# Targeted phenolic profile of young apple (Malus domestica) leaves

Young, expanding leaves were sampled from apple trees in a germplasm collection. Methanol extracts were analysed by targeted LC-MS/MS against a panel of known phenolics. Phloridzin is a glucoside of the dihydrochalcone phloretin and is a characteristic phenolic of the genus Malus.

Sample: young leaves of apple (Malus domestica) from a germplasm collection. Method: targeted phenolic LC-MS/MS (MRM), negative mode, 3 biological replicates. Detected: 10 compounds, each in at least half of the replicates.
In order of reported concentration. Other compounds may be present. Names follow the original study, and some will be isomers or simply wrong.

- Phloridzin
- Epicatechin
- Procyanidin B1
- Ellagic acid
- Eriodictyol
- Gallocatechin
- Cryptochlorogenic acid
- Procyanidin B3
- Epicatechin gallate
- Naringenin

Nearly all of the measured phenolic signal comes from phloridzin. Flavan-3-ols such as epicatechin, procyanidin B1 and gallocatechin are present at much lower levels. Arbutin was not detected.